## Lysosomes immunopurified from wild-type mouse embryonic fibroblasts compared with a mock pull-down [1-203 of 815]

Lysosomes were captured with anti-HA beads from homogenates of immortalized wild-type mouse embryonic fibroblasts expressing TMEM192-3xHA (LysoTag). The same procedure applied to cells lacking the tag serves as the control, so proteins higher in the tagged pull-down are those that co-purify with lysosomes rather than sticking to the beads.

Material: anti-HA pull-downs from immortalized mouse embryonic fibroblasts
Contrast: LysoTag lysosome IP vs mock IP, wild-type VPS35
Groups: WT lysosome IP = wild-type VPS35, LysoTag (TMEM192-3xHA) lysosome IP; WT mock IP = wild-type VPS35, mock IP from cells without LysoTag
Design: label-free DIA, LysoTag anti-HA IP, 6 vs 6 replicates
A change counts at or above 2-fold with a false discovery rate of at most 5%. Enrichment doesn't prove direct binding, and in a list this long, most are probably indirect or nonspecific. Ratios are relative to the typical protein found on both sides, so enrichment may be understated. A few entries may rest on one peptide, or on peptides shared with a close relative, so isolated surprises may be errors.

Of 7793 proteins tested, 815 were enriched.

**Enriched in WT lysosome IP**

| Gene name | Description | Factor |
| --- | --- | --- |
| Ctsf | Cathepsin F | 190-fold |
| Edil3 | EGF-like repeat and discoidin I-like domain-containing protein 3 | 140-fold |
| Cln3 | Battenin | 90-fold |
| Fth1 | Ferritin heavy chain | 63-fold |
| Slc26a11 | Sodium-independent sulfate anion transporter | 62-fold |
| Dnase2 | Deoxyribonuclease-2-alpha | 57-fold |
| Lamtor4 | Ragulator complex protein LAMTOR4 | 51-fold |
| Ggh | Gamma-glutamyl hydrolase | 48-fold |
| Naaa | N-acylethanolamine-hydrolyzing acid amidase | 48-fold |
| Pld3 | 5'-3' exonuclease PLD3 | 47-fold |
| Ctsa | Lysosomal protective protein | 47-fold |
| Tmem175 | Endosomal/lysosomal proton channel TMEM175 | 47-fold |
| Tm7sf3 | Transmembrane 7 superfamily member 3 | 47-fold |
| Slc37a3 | Sugar phosphate exchanger 3 | 47-fold |
| Lamtor3 | Ragulator complex protein LAMTOR3 | 47-fold |
| Idua | Alpha-L-iduronidase | 46-fold |
| Slc39a1 | Zinc transporter ZIP1 | 45-fold |
| Gaa | Lysosomal alpha-glucosidase | 45-fold |
| Npc2 | NPC intracellular cholesterol transporter 2 | 44-fold |
| Creg1 | Protein CREG1 | 44-fold |
| Lgmn | Legumain | 43-fold |
| Scpep1 | Retinoid-inducible serine carboxypeptidase | 43-fold |
| Fuca1 | Tissue alpha-L-fucosidase | 42-fold |
| Slc18b1 | MFS-type transporter SLC18B1 | 42-fold |
| Npc1 | NPC intracellular cholesterol transporter 1 | 42-fold |
| Mfsd8 | Major facilitator superfamily domain-containing protein 8 | 41-fold |
| Gm2a | Ganglioside GM2 activator | 41-fold |
| Lamtor1 | Ragulator complex protein LAMTOR1 | 41-fold |
| Gla | Alpha-galactosidase A | 41-fold |
| Acp2 | Lysosomal acid phosphatase | 41-fold |
| Scarb2 | Lysosome membrane protein 2 | 40-fold |
| Man2b2 | Epididymis-specific alpha-mannosidase | 40-fold |
| Gusb | Beta-glucuronidase | 40-fold |
| Smpd1 | Sphingomyelin phosphodiesterase | 40-fold |
| Ostm1 | Osteopetrosis-associated transmembrane protein 1 | 40-fold |
| Rnaset2a/Rnaset2b | Ribonuclease T2-A | 40-fold |
| Arsb | Arylsulfatase B | 40-fold |
| Ftl1 | Ferritin light chain 1 | 39-fold |
| Lipa | Lysosomal acid lipase/cholesteryl ester hydrolase | 39-fold |
| Gba1 | Lysosomal acid glucosylceramidase | 39-fold |
| Naga | Alpha-N-acetylgalactosaminidase | 38-fold |
| Lamtor2 | Ragulator complex protein LAMTOR2 | 38-fold |
| Epdr1 | Mammalian ependymin-related protein 1 | 38-fold |
| Ctbs | Di-N-acetylchitobiase | 38-fold |
| Glmp | Glycosylated lysosomal membrane protein | 38-fold |
| Tnfsf12 | Tumor necrosis factor ligand superfamily member 12 | 38-fold |
| Slc39a8 | Metal cation symporter ZIP8 | 37-fold |
| Hexb | Beta-hexosaminidase subunit beta | 37-fold |
| Nhlrc3 | NHL repeat-containing protein 3 | 37-fold |
| Adamts4 | A disintegrin and metalloproteinase with thrombospondin motifs 4 | 37-fold |
| Arsk | Arylsulfatase K | 37-fold |
| Bri3 | Membrane protein BRI3 | 36-fold |
| Prcp | Lysosomal Pro-X carboxypeptidase | 36-fold |
| Dpp7 | Dipeptidyl peptidase 2 | 36-fold |
| Ids | Iduronate 2-sulfatase | 36-fold |
| Ctsb | Cathepsin B | 36-fold |
| Slc35f6 | Solute carrier family 35 member F6 | 35-fold |
| Stard3nl | STARD3 N-terminal-like protein | 35-fold |
| Ttyh3 | Protein tweety homolog 3 | 35-fold |
| Arsa | Arylsulfatase A | 35-fold |
| Glb1 | Beta-galactosidase | 35-fold |
| Fuca2 | Plasma alpha-L-fucosidase | 34-fold |
| Pip4p1 | Type 1 phosphatidylinositol 4,5-bisphosphate 4-phosphatase | 34-fold |
| Pla2g15 | Lysosomal phospholipase A and acyltransferase | 34-fold |
| Siae | Sialate O-acetylesterase | 33-fold |
| Galc | Galactocerebrosidase | 33-fold |
| Lamp2 | Lysosome-associated membrane glycoprotein 2 | 32-fold |
| Neu1 | Sialidase-1 | 32-fold |
| Enpp5 | Ectonucleotide pyrophosphatase/phosphodiesterase family member 5 | 32-fold |
| Manba | Beta-mannosidase | 32-fold |
| Slc38a7 | Sodium-coupled neutral amino acid transporter 7 | 32-fold |
| P2rx4 | P2X purinoceptor 4 | 31-fold |
| Ctsz | Cathepsin Z | 31-fold |
| Gns | N-acetylglucosamine-6-sulfatase | 31-fold |
| Ppt1 | Palmitoyl-protein thioesterase 1 | 30-fold |
| Man2b1 | Lysosomal alpha-mannosidase | 30-fold |
| Clcn7 | H(+)/Cl(-) exchange transporter 7 | 30-fold |
| Pip4p2 | Type 2 phosphatidylinositol 4,5-bisphosphate 4-phosphatase | 30-fold |
| Tmem192 | Transmembrane protein 192 | 30-fold |
| Galns | N-acetylgalactosamine-6-sulfatase | 30-fold |
| Slc49a4 | Solute carrier family 49 member 4 | 30-fold |
| Slc15a4 | Solute carrier family 15 member 4 | 30-fold |
| Hexa | Beta-hexosaminidase subunit alpha | 29-fold |
| Plbd2 | Putative phospholipase B-like 2 | 29-fold |
| Tpp1 | Tripeptidyl-peptidase 1 | 29-fold |
| Arl8b | ADP-ribosylation factor-like protein 8B | 29-fold |
| Ctsd | Cathepsin D | 28-fold |
| Spns1 | Protein spinster homolog 1 | 28-fold |
| Atp6v1g1 | V-type proton ATPase subunit G 1 | 28-fold |
| Asah1 | Acid ceramidase | 27-fold |
| Atp6v1e1 | V-type proton ATPase subunit E 1 | 26-fold |
| Ifi30 | Gamma-interferon-inducible lysosomal thiol reductase | 26-fold |
| Osbpl1a | Oxysterol-binding protein-related protein 1 | 26-fold |
| Rps6kc1 | Ribosomal protein S6 kinase delta-1 | 26-fold |
| Celsr3 | Cadherin EGF LAG seven-pass G-type receptor 3 | 26-fold |
| Arl8a/Arl8b | ADP-ribosylation factor-like protein 8A | 26-fold |
| Hgfac | Hepatocyte growth factor activator serine protease | 26-fold |
| Mcoln1 | Mucolipin-1 | 26-fold |
| Cpq | Carboxypeptidase Q | 25-fold |
| Borcs6 | BLOC-1-related complex subunit 6 | 25-fold |
| Cln5 | Bis(monoacylglycero)phosphate synthase CLN5 | 25-fold |
| Cd68 | Macrosialin | 25-fold |
| Serpine2 | Glia-derived nexin | 25-fold |
| Slc17a5 | Sialin | 25-fold |
| Atp6v1a | V-type proton ATPase catalytic subunit A | 25-fold |
| Atp6v1b2 | V-type proton ATPase subunit B, brain isoform | 24-fold |
| Pgghg | Protein-glucosylgalactosylhydroxylysine glucosidase | 24-fold |
| Fyco1 | FYVE and coiled-coil domain-containing protein 1 | 24-fold |
| Rnf13 | E3 ubiquitin-protein ligase RNF13 | 24-fold |
| Slc29a3 | Equilibrative nucleoside transporter 3 | 24-fold |
| Lamp1 | Lysosome-associated membrane glycoprotein 1 | 24-fold |
| Ctsl | Procathepsin L | 23-fold |
| Mfge8 | Lactadherin | 23-fold |
| Grem1 | Gremlin-1 | 23-fold |
| Atp6v1d | V-type proton ATPase subunit D | 22-fold |
| Aga | N(4)-(beta-N-acetylglucosaminyl)-L-asparaginase | 21-fold |
| Rnf130 | E3 ubiquitin-protein ligase RNF130 | 21-fold |
| Atp6v1h | V-type proton ATPase subunit H | 21-fold |
| FRRS1 | Ferric-chelate reductase 1 | 20-fold |
| Mfsd1 | Lysosomal dipeptide transporter MFSD1 | 20-fold |
| Rragb/Rraga | Ras-related GTP-binding protein B | 20-fold |
| Gdap2 | Ganglioside-induced differentiation-associated protein 2 | 20-fold |
| Glb1l | Beta-galactosidase-1-like protein | 20-fold |
| Wdr91 | WD repeat-containing protein 91 | 19-fold |
| Rraga | Ras-related GTP-binding protein A | 19-fold |

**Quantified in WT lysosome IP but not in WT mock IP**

| Gene | Description | Replicates detected |
| --- | --- | --- |
| Lamtor5 | Ragulator complex protein LAMTOR5 | 6/6 |
| Slc2a8 | Solute carrier family 2, facilitated glucose transporter member 8 | 6/6 |
| Spata7 | Spermatogenesis-associated protein 7 homolog | 6/6 |
| Slc31a2 | Protein SLC31A2 | 6/6 |
| Gpr137b | Integral membrane protein GPR137B | 6/6 |
| Hpse | Heparanase | 6/6 |
| Nutf2 | Nuclear transport factor 2 | 6/6 |
| Dram2 | DNA damage-regulated autophagy modulator protein 2 | 6/6 |
| Mfsd12 | Major facilitator superfamily domain-containing protein 12 | 6/6 |
| Snapin | SNARE-associated protein Snapin | 6/6 |
| Arsg | Arylsulfatase G | 6/6 |
| Klhl2 | Kelch-like protein 2 | 6/6 |
| Kics2 | KICSTOR subunit 2 | 6/6 |
| Gpm6b | Neuronal membrane glycoprotein M6-b | 6/6 |
| Tmem144 | Transmembrane protein 144 | 6/6 |
| Atp13a2 | Polyamine-transporting ATPase 13A2 | 6/6 |
| Ctsk | Cathepsin K | 6/6 |
| Kptn | KICSTOR complex protein kaptin | 6/6 |
| Arrdc3 | Arrestin domain-containing protein 3 | 6/6 |
| Dennd11 | DENN domain-containing protein 11 | 5/6 |
| Plekhm3 | Pleckstrin homology domain-containing family M member 3 | 6/6 |
| Plek | Pleckstrin | 6/6 |
| Cd1d1 | Antigen-presenting glycoprotein CD1d1 | 6/6 |
| Abca4 | Retinal-specific phospholipid-transporting ATPase ABCA4 | 6/6 |
| Gpr137 | Integral membrane protein GPR137 | 6/6 |
| Rspo2 | R-spondin-2 | 6/6 |
| Borcs7 | BLOC-1-related complex subunit 7 | 6/6 |
| Slc36a1 | Proton-coupled amino acid transporter 1 | 6/6 |
| Ptprd | Receptor-type tyrosine-protein phosphatase delta | 6/6 |
| Marchf8 | E3 ubiquitin-protein ligase MARCHF8 | 6/6 |
| Gmpr | GMP reductase 1 | 6/6 |
| Laptm4b | Lysosomal-associated transmembrane protein 4B | 6/6 |
| Ndnf | Protein NDNF | 6/6 |
| Slc2a6 | Solute carrier family 2, facilitated glucose transporter member 6 | 6/6 |
| Kxd1 | KxDL motif-containing protein 1 | 6/6 |
| Has2 | Hyaluronan synthase 2 | 6/6 |
| Dram1 | DNA damage-regulated autophagy modulator protein 1 | 6/6 |
| Ctsc | Dipeptidyl peptidase 1 | 6/6 |
| Renbp | N-acylglucosamine 2-epimerase | 5/6 |
| Ubb/Ubc | Polyubiquitin-B | 6/6 |
| Gjb4 | Gap junction beta-4 protein | 6/6 |
| Marchf9 | E3 ubiquitin-protein ligase MARCHF9 | 5/6 |
| Crispld2 | Cysteine-rich secretory protein LCCL domain-containing 2 | 6/6 |
| Selenbp1/Selenbp2 | Methanethiol oxidase | 6/6 |
| Ube3d | E3 ubiquitin-protein ligase E3D | 6/6 |
| Fnip2 | Folliculin-interacting protein 2 | 6/6 |
| Mfsd14a | Hippocampus abundant transcript 1 protein | 5/6 |
| Birc2 | Baculoviral IAP repeat-containing protein 2 | 6/6 |
| Vps37b | Vacuolar protein sorting-associated protein 37B | 6/6 |
| Kdr | Vascular endothelial growth factor receptor 2 | 6/6 |
| Znhit2 | Zinc finger HIT domain-containing protein 2 | 5/6 |
| Igf2 | Insulin-like growth factor 2 | 6/6 |
| Tmeff2 | Tomoregulin-2 | 6/6 |
| Pcsk7 | Proprotein convertase subtilisin/kexin type 7 | 6/6 |
| Sdcbp2 | Syntenin-2 | 5/6 |
| Atg4c | Cysteine protease ATG4C | 6/6 |
| Slc52a2 | Solute carrier family 52, riboflavin transporter, member 2 | 6/6 |
| Pdgfb | Platelet-derived growth factor subunit B | 5/6 |
| Amy1 | Alpha-amylase 1 | 6/6 |
| Abhd17c | Alpha/beta hydrolase domain-containing protein 17C | 5/6 |
| Adamts2 | A disintegrin and metalloproteinase with thrombospondin motifs 2 | 6/6 |
| Grem2 | Gremlin-2 | 6/6 |
| Vegfa | Vascular endothelial growth factor A, long form | 6/6 |
| Npdc1 | Neural proliferation differentiation and control protein 1 | 6/6 |
| Megf9 | Multiple epidermal growth factor-like domains protein 9 | 6/6 |
| Il17rd | Interleukin-17 receptor D | 6/6 |
| Fam13c | Protein FAM13C | 6/6 |
| Tecpr1 | Tectonin beta-propeller repeat-containing protein 1 | 5/6 |
| Sesn1/Sesn3 | Sestrin-1 | 5/6 |
| Itm2a | Integral membrane protein 2A | 6/6 |
| Pfn3 | Profilin-3 | 6/6 |
| Ulk3 | Serine/threonine-protein kinase ULK3 | 5/6 |
| Rnf34 | E3 ubiquitin-protein ligase RNF34 | 6/6 |
| Sesn3 | Sestrin-3 | 5/6 |
| Mfsd11 | UNC93-like protein MFSD11 | 6/6 |
| Endov | Endonuclease V | 5/6 |
| Tspan13 | Tetraspanin-13 | 6/6 |
| Bmp4 | Bone morphogenetic protein 4 | 6/6 |

The enriched proteins are overwhelmingly lysosomal: acid hydrolases (cathepsins, glycosidases, legumain), membrane transporters and channels such as NPC1, MFSD8 and TMEM175, and the Ragulator complex (LAMTOR1, 3, 4 and 5) that anchors mTORC1 signalling on the lysosome surface. Ferritin heavy chain co-purifies, in line with delivery of ferritin to lysosomes for iron release. Late endosome proteins are also enriched, so the preparation covers the late endolysosomal compartment. The six replicates per group are technical repeats from a single immortalized cell line, not independent animals.